Title: Oryza sativa Os01g0183000 protein (Os01g0183000)

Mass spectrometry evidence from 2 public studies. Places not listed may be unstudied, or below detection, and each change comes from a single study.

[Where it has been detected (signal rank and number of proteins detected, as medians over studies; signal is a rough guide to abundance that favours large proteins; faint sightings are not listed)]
- seed  #2500 of 6000 (1 study)
- leaf  #3900 of 7800 (1 study)
- shoot (Oryza sativa with Rhizoctonia solani)  #2900 of 4300 (1 study)

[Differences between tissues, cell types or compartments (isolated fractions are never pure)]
- Oryza sativa | seed vs leaf | 1.7-fold higher (n=3)